ptma (Prothymosin alpha) in Xenopus tropicalis [Q5BL59]

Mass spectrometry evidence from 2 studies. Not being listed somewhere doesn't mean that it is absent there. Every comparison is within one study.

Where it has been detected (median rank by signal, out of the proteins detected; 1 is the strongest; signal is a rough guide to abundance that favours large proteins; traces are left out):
- embryo [no. 520 of 1900 (1 study)]
- toe tip with claw [no. 660 of 2100 (1 study)]
- toe tip [no. 1300 of 2300 (1 study)]
- back skin [no. 1300 of 2100 (1 study)]

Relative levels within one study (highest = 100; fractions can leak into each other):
- toe tip with claw 100, toe tip 18, back skin 18

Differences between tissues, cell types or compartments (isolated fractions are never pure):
- clawed inner toe tips vs back skin [Xenopus tropicalis]: 4.3× higher (n=3)